Library-matched metabolites from Burkholderia dolosa AU1058 LB cultures

Burkholderia dolosa belongs to the Burkholderia cepacia complex and causes serious lung infections in people with cystic fibrosis. Strain AU1058 was cultured in LB broth with or without trimethoprim, a dihydrofolate reductase inhibitor. LC-MS/MS fragment spectra were matched to reference libraries to name compounds, and all conditions are pooled.

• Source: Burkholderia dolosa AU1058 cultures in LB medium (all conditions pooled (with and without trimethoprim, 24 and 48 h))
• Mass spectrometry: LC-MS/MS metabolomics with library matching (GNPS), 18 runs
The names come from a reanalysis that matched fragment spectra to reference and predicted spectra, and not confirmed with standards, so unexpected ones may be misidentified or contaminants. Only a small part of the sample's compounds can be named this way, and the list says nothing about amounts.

name	runs identified in
C10:0 N-Acyl tryptophan	16/18
C10:0 N-Acyl tyrosine	16/18
Cyclo(Trp-Pro)	7/18
4-Hydroxyquinoline	4/18
Phe-C8:0	3/18
Phe-C6:0	2/18

Decanoyl tryptophan and decanoyl tyrosine were identified in nearly every run, with shorter-chain acyl phenylalanines appearing less often. The cyclic dipeptide cyclo(Trp-Pro) is also present and may partly come from the medium.